Homo sapiens NIF3-like protein 1 (NIF3L1) (entries 1 to 260 of 781)

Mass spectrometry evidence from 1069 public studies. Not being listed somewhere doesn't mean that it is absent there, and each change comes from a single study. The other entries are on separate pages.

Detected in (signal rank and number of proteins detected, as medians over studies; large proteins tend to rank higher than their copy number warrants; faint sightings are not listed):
* bone marrow reticulocytes [#85 of 1700 (1 study)]
* red blood cells [#180 of 620 (6 studies, 30 to 380)]
* EGI-1 cells [#600 of 5800 (1 study)]
* surgical drain fluid [#360 of 1700 (1 study)]
* anterior lens capsule [#640 of 5500 (1 study)]
* articular chondrocytes [#750 of 7200 (1 study)]
* KCNR cells [#960 of 8700 (1 study)]
* MAST109 cells [#970 of 8700 (1 study)]
* skin tumor [#860 of 6500 (1 study)]
* Mast97 cells [#1000 of 8700 (1 study)]
* reticulocytes [#380 of 1200 (1 study)]
* Flp-In 293 cells [#980 of 7700 (1 study)]
* 143B cells [#760 of 4500 (1 study)]
* colon cancer cells [#980 of 6100 (1 study)]
* lens [#380 of 880 (2 studies, 340 to 410)]
* choroid plexus organoids [#1000 of 6300 (1 study)]
* skull bone marrow [#850 of 4300 (1 study)]
* blood [#650 of 2200 (2 studies, 350 to 940)]
* NCI-H660 cells [#1400 of 9500 (1 study)]
* pluripotent stem cells [#1100 of 5600 (1 study)]
* tear fluid [#810 of 3000 (5 studies, 660 to 1300)]
* OV81.2 cells [#1300 of 7200 (1 study)]
* MUTZ-3 cells [#980 of 4200 (1 study)]
* pancreatic stellate cells [#990 of 4200 (1 study)]
* brain [#1100 of 4900 (4 studies, 440 to 1700)]
* cartilage chondrocytes [#880 of 3100 (1 study)]
* LNCaP AI cells [#1300 of 6700 (1 study)]
* CHME3 cells [#980 of 3800 (1 study)]
* AC16 cells [#1300 of 6500 (2 studies, 1000 to 1600)]
* HMy2.C1R cells [#1400 of 7700 (1 study)]
* vertebra bone marrow [#1200 of 5400 (1 study)]
* prostate cancer cells [#1600 of 9600 (1 study)]
* temporal artery [#1100 of 4200 (1 study)]
* brainstem [#1100 of 4000 (1 study)]
* SU-DIPGXIII cells [#860 of 2600 (1 study)]
* bone marrow plasma cells [#1100 of 3900 (1 study)]
* placenta barrier model [#1400 of 7000 (1 study)]
* naive T cells [#1200 of 5400 (1 study)]
* substantia nigra [#1200 of 5000 (2 studies, 1000 to 1400)]
* intrahepatic cholangiocarcinoma cell lines [#880 of 2700 (1 study)]
* COR-L24 cells [#1600 of 8500 (1 study)]
* frontal cortex [#1100 of 3900 (4 studies, 790 to 1500)]
* subcutaneous adipose tissue [#1100 of 3900 (3 studies, 740 to 3100)]
* skull [#1200 of 5100 (1 study)]
* trophectoderm-like cells [#1600 of 8600 (1 study)]
* occipital artery [#1100 of 4200 (1 study)]
* memory T cells [#1300 of 5500 (1 study)]
* prostate cancer organoids [#1500 of 7100 (1 study)]
* giant cell tumor of bone cells [#1500 of 7000 (1 study)]
* MDA-MB-415 cells [#1100 of 4000 (1 study)]
* LS180 cells [#1900 of 11000 (1 study)]
* differentiated neural progenitor cells [#1400 of 5900 (1 study)]
* SK-MEL-28 cells [#1500 of 7000 (2 studies)]
* HEK293 Flp-In cells [#1700 of 8400 (1 study)]
* pelvis bone marrow [#1400 of 5500 (1 study)]
* vertebra [#1400 of 5700 (1 study)]
* lymph node perfusate [#710 of 1500 (1 study)]
* telencephalic organoids [#1400 of 5900 (1 study)]
* thrombus [#650 of 1200 (1 study)]
* KURAMOCHI cells [#1300 of 5100 (1 study)]
* meninges [#1000 of 3100 (1 study)]
* pelvis [#1400 of 5400 (1 study)]
* colorectal cancer organoids [#1500 of 6200 (3 studies, 1300 to 2400)]
* hESC-derived organoids [#1600 of 7200 (1 study)]
* KM12C cells [#1600 of 6800 (1 study)]
* CD4+CCR6+ T cells [#1400 of 5000 (1 study)]
* B-ALL cells [#840 of 1800 (1 study)]
* HT-29 cells [#1800 of 8300 (4 studies, 1400 to 2300)]
* 1321N1 cells [#2000 of 11000 (1 study)]
* Huh7 cells (Homo sapiens with SARS coronavirus) [#1600 of 6500 (1 study)]
* OECM-1 cells [#1600 of 6700 (1 study)]
* midbrain organoids [#1300 of 4400 (2 studies, 1300 to 1400)]
* organotypic epidermis [#1600 of 6700 (1 study)]
* NCI-H838 cells [#1100 of 3100 (1 study)]
* PSN1 cells [#1900 of 8900 (1 study)]
* low-grade serous ovarian cancer cells [#1200 of 3400 (1 study)]
* upper respiratory tract swabs (Homo sapiens with Severe acute respiratory syndrome coronavirus 2) [#700 of 1200 (1 study)]
* A549-hACE2 cells (Homo sapiens with Severe acute respiratory syndrome coronavirus 2) [#1700 of 6700 (1 study)]
* osteosarcoma cells [#1700 of 7100 (1 study)]
* RD cells [#1800 of 7700 (2 studies, 1700 to 1900)]
* MOLT-4 cells [#1500 of 5600 (2 studies, 1500 to 1600)]
* A549-hACE2 cells [#1700 of 6700 (1 study)]
* SH-SY5Y cells [#1800 of 7500 (13 studies, middle half 1600 to 2300)]
* WM239A cells [#1700 of 7200 (1 study)]
* skeletal muscle [#1100 of 3000 (9 studies, middle half 1000 to 1500)]
* NT2 cells [#1600 of 6100 (2 studies, 1400 to 1800)]
* skeletal muscle myotubes [#1200 of 3300 (1 study)]
* paraganglioma [#1200 of 3500 (1 study)]
* BT-20 cells [#1600 of 6000 (2 studies, 870 to 2300)]
* prefrontal cortex [#1500 of 5100 (2 studies, 560 to 2400)]
* H441 cells [#1800 of 7700 (2 studies, 1600 to 2100)]
* type 2 skeletal muscle fibers [#910 of 1900 (1 study)]
* U-87 MG cells [#1800 of 7400 (3 studies, 1300 to 2000)]
* HepAD38 cells [#1400 of 4400 (1 study)]
* 2-cell embryo [#1600 of 6100 (1 study)]
* SK-N-BE(2)-C cells [#1400 of 4700 (1 study)]
* induced pluripotent stem cells [#1800 of 7300 (18 studies, middle half 1600 to 2100)]
* sperm [#1100 of 2600 (7 studies, 750 to 2500)]
* NB1 cells [#1900 of 8300 (2 studies)]
* visceral adipose tissue [#840 of 1600 (1 study)]
* Panc-1 cells [#1700 of 6600 (5 studies, 1500 to 3100)]
* oocytes [#930 of 1900 (1 study)]
* endometrium [#1300 of 4000 (1 study)]
* infected red blood cells (Plasmodium falciparum with Homo sapiens) [#930 of 1900 (1 study)]
* Ewing sarcoma cells [#1800 of 7300 (1 study)]
* OVCAR-3 cells [#2000 of 8700 (2 studies, 1700 to 2300)]
* cortical organoids [#1500 of 4900 (4 studies, 1400 to 2400)]
* germinal vesicle oocytes [#1700 of 6000 (1 study)]
* MelJuSo cells [#1800 of 6700 (1 study)]
* cerebrospinal fluid [#710 of 1100 (1 study)]
* adrenal medulla [#1100 of 2400 (1 study)]
* Jurkat cells [#1700 of 5900 (18 studies, middle half 1600 to 2100)]
* iPSC-derived cortical neurons [#1600 of 5500 (2 studies)]
* intestine [#1000 of 2200 (1 study)]
* embryoid bodies [#1900 of 7200 (1 study)]
* skeletal muscle fibers [#1000 of 2200 (5 studies, 670 to 1400)]
* pancreatic cancer cells [#1800 of 7000 (2 studies, 1300 to 2400)]
* prostate tumor orthograft (Homo sapiens with Mus musculus) [#1200 of 3000 (1 study)]
* cerebral organoids [#1700 of 6100 (7 studies, 600 to 2600)]
* nasal epithelium ALI culture [#1500 of 4300 (1 study)]
* stem cell-derived cardiomyocyte aggregates [#1400 of 4000 (1 study)]
* adrenal gland [#1800 of 6300 (3 studies, 1400 to 2000)]
* neural progenitor cells [#1900 of 7300 (3 studies, 1900 to 2500)]
* nasal epithelium ALI culture (Homo sapiens with Severe acute respiratory syndrome coronavirus 2) [#1500 of 4300 (1 study)]
* neurons [#1700 of 5800 (1 study)]
* HCC1937 cells [#1400 of 4100 (1 study)]
* occipital cortex [#1400 of 3800 (1 study)]
* cerebellar cortex [#880 of 1500 (1 study)]
* motor cortex [#1300 of 3000 (1 study)]
* OVSAHO cells [#1600 of 5000 (1 study)]
* skin mast cells [#1200 of 2900 (1 study)]
* NT2-D1 cells [#1600 of 4800 (1 study)]
* CD3+ T cells [#1300 of 3100 (1 study)]
* iPSC-derived cardiomyocyte differentiation culture [#1500 of 4400 (1 study)]
* myotubes [#1600 of 4800 (1 study)]
* 1BR3-hTERT cells [#2000 of 7400 (1 study)]
* SW1463 cells [#2100 of 8600 (1 study)]
* intestinal organoid monolayers (Homo sapiens with microbial community) [#1800 of 6300 (1 study)]
* myocardium [#1800 of 6000 (1 study)]
* high-grade glioma [#1600 of 4600 (1 study)]
* LM3 cells [#1700 of 5300 (1 study)]
* conventional CD4+ T cells [#1300 of 3000 (1 study)]
* OCI-Ly1 cells [#2100 of 7900 (1 study)]
* type 1 skeletal muscle fibers [#1000 of 1900 (1 study)]
* A2780 cells [#1800 of 6100 (4 studies, 1300 to 2400)]
* A375 cells [#1800 of 6000 (11 studies, middle half 1600 to 2800)]
* urothelial tumor cells [#1400 of 3700 (1 study)]
* dorsolateral prefrontal cortex [#1300 of 2800 (1 study)]
* naive pluripotent stem cells [#1500 of 4300 (1 study)]
* MNT-1 cells [#1800 of 5800 (2 studies, 1600 to 1900)]
* heart left ventricle [#1700 of 5500 (3 studies, 1600 to 2600)]
* mobilized peripheral blood CD34+ cells [#2200 of 8300 (1 study)]
* OV231 cells [#2000 of 7200 (1 study)]
* HEK293T cells [#1800 of 5600 (40 studies, middle half 1400 to 2200)]
* parietal cortex [#1500 of 3700 (1 study)]
* sensorimotor cortex [#1400 of 3200 (1 study)]
* neutrophils [#1500 of 3900 (2 studies, 1400 to 1600)]
* brainstem organoids [#1300 of 3000 (1 study)]
* kidney tubulointerstitium [#2000 of 6800 (1 study)]
* bronchoalveolar lavage fluid [#1000 of 1800 (1 study)]
* Ewing sarcoma xenograft tumors (Homo sapiens with Mus musculus) [#1800 of 5600 (1 study)]
* NIH:OVCAR-3 cells [#1700 of 4900 (1 study)]
* stem cell-derived cerebral organoids [#1800 of 5600 (1 study)]
* medulloblastoma tumor [#2200 of 8300 (1 study)]
* NCI-H292 cells [#1900 of 6000 (1 study)]
* DAOY cells [#1900 of 5900 (2 studies, 1800 to 2000)]
* iPSC-derived dopaminergic neurons [#2300 of 8800 (1 study)]
* mammary epithelial and breast cancer cell lines [#1600 of 4300 (1 study)]
* ovarian tumor [#2100 of 7300 (3 studies, 2000 to 2200)]
* medulloblastoma [#2100 of 7700 (2 studies, 2100 to 2200)]
* dentate gyrus [#1700 of 4900 (1 study)]
* adipose tissue mast cells [#1300 of 3000 (1 study)]
* BE(2)-C cells [#1800 of 5400 (2 studies, 1500 to 2100)]
* IGROV1 cells [#1800 of 5200 (1 study)]
* right ventricle myocardium [#1300 of 2600 (1 study)]
* exocrine pancreas [#1900 of 5800 (2 studies, 1800 to 1900)]
* KM12SM cells [#2000 of 6700 (1 study)]
* middle temporal gyrus [#1400 of 3200 (1 study)]
* leukemic stem/progenitor cells [#2200 of 7800 (1 study)]
* pancreas [#1700 of 4500 (5 studies, 1500 to 3900)]
* breast [#1900 of 5900 (3 studies, 230 to 2500)]
* QBI-293 cells [#2100 of 7000 (1 study)]
* peripheral blood mononuclear cells [#1900 of 5900 (5 studies, 1400 to 2500)]
* double-positive cells [#1900 of 5800 (1 study)]
* osteoblasts [#2100 of 7100 (1 study)]
* iPSC-derived midbrain dopaminergic neurons [#2100 of 6800 (2 studies, 2000 to 2200)]
* 293T cells (Homo sapiens with Severe acute respiratory syndrome coronavirus 2) [#2200 of 7600 (1 study)]
* CD8+ T cells [#1300 of 2600 (3 studies, 1200 to 1600)]
* AsPC-1 cells [#1900 of 5300 (2 studies, 1100 to 2700)]
* gingival crevicular fluid (Homo sapiens with microbial community) [#1300 of 2500 (1 study)]
* HCT-15 cells [#1900 of 5400 (1 study)]
* A375R cells [#1900 of 5600 (1 study)]
* A673 cells [#2000 of 5900 (2 studies, 1800 to 2200)]
* cerebral cortex [#1900 of 5500 (4 studies, 570 to 2400)]
* regulatory T cells [#1400 of 3100 (1 study)]
* MCF-7 cells [#1900 of 5200 (26 studies, middle half 1400 to 2400)]
* HAP1 cells [#2200 of 7100 (11 studies, middle half 1700 to 2600)]
* SK-N-BE(2) cells [#2100 of 6600 (2 studies)]
* medulla oblongata [#1400 of 2900 (1 study)]
* NCI-H1568 cells [#2200 of 7200 (1 study)]
* epithelial cells [#1400 of 2900 (1 study)]
* thyroid gland [#1700 of 4100 (2 studies, 990 to 2400)]
* iPSC-derived myoblasts [#2000 of 5700 (1 study)]
* limbal epithelial stem cells [#1700 of 4100 (1 study)]
* cultured cancer cells [#2400 of 8300 (1 study)]
* skin [#1700 of 4200 (6 studies, 360 to 2500)]
* HEK293 cells [#2100 of 6400 (41 studies, middle half 1700 to 2700)]
* SK-N-BE(2) cells (Homo sapiens with Human alphaherpesvirus 3) [#2000 of 5600 (1 study)]
* ACH-3P cells [#1400 of 2600 (1 study)]
* SK-MEL-239 cells [#1800 of 4700 (1 study)]
* skin organoid epidermis [#2200 of 7100 (1 study)]
* cancer cell lines [#2200 of 6900 (2 studies, 2000 to 2400)]
* MCF7 and T47D cells [#2300 of 7400 (1 study)]
* MDA-MB-468 cells [#2000 of 5600 (5 studies, 1900 to 2300)]
* naive B cells [#1500 of 3300 (2 studies, 1200 to 1900)]
* A549 cells (Homo sapiens with Influenza A virus) [#2200 of 7100 (4 studies, 1900 to 3100)]
* blastocyst [#2000 of 5800 (1 study)]
* B cells [#1900 of 4900 (2 studies, 1100 to 2600)]
* THP-1 cells [#2000 of 5500 (14 studies, middle half 1800 to 2400)]
* Panc 10.05 cells [#2000 of 5500 (1 study)]
* glioblastoma cells [#1900 of 5000 (6 studies, 980 to 2600)]
* chronic lymphocytic leukemia cells [#1700 of 3800 (3 studies, 1500 to 2100)]
* colon [#1800 of 4600 (4 studies, 560 to 2300)]
* HepG2 cells [#2200 of 6700 (17 studies, middle half 1900 to 2400)]
* hepatic progenitor cells [#1600 of 3400 (1 study)]
* mesenchymal stem cells [#2200 of 6900 (2 studies, 1600 to 2900)]
* neural stem cells [#2500 of 8400 (2 studies, 2300 to 2600)]
* RPMI-8226 cells [#2100 of 6200 (2 studies, 1600 to 2700)]
* patient-derived tumoroids [#2200 of 6600 (1 study)]
* pancreatic duct-like organoids [#1900 of 5200 (2 studies, 1800 to 2100)]
* SK-OV-3 cells [#1900 of 4800 (3 studies, 1500 to 2300)]
* MO3.13 cells [#1300 of 2400 (2 studies, 990 to 1700)]
* synovial fibroblasts [#2100 of 6000 (1 study)]
* iPSC-derived cardiomyocytes [#2100 of 6200 (5 studies, 1500 to 2700)]
* Hep3B2.1-7 cells [#2200 of 6600 (1 study)]
* RH36 cells [#1800 of 4300 (1 study)]
* RD cells (Homo sapiens with Enterovirus A71) [#1400 of 2600 (1 study)]
* bone marrow mesenchymal stem cells [#2000 of 5500 (2 studies, 2000 to 2100)]
* amygdala [#1100 of 1700 (1 study)]
* platelets [#1600 of 3500 (4 studies, 1300 to 2400)]
* patient-derived glioblastoma cells [#1700 of 4100 (1 study)]
* MD55A3 cells [#2400 of 7700 (1 study)]
* ES-2 cells [#1900 of 4800 (1 study)]
* HGEK-16 gingival keratinocytes [#1500 of 3100 (1 study)]
* PC-3 cells [#2100 of 5800 (10 studies, middle half 1700 to 2400)]
* primary hepatocytes [#2000 of 5400 (2 studies, 1900 to 2100)]
* SW480 cells [#2400 of 7400 (6 studies, 1600 to 3800)]
* SK-HEP-1 cells [#1700 of 3600 (1 study)]
* stem cell-derived islets [#1900 of 4700 (1 study)]
* 293T cells [#2000 of 5400 (2 studies, 1700 to 2300)]
* olfactory bulb [#1500 of 3000 (2 studies, 1400 to 1600)]
* glioblastoma tumor [#1500 of 3100 (1 study)]
* LGG275 astrocytoma cells [#2000 of 5300 (1 study)]
* ocular surface [#1100 of 1600 (1 study)]
* SK-MEL-147 cells [#2500 of 8000 (1 study)]
* iPSC-derived astrocytes [#2300 of 6900 (2 studies, 1700 to 2900)]
* AML cells [#2100 of 5800 (4 studies, 1800 to 3400)]
* glioma stem cells [#2300 of 7000 (3 studies, 1900 to 2800)]
* left atrium [#2000 of 5300 (1 study)]
* colorectal tumor [#2000 of 5100 (4 studies, 1800 to 2500)]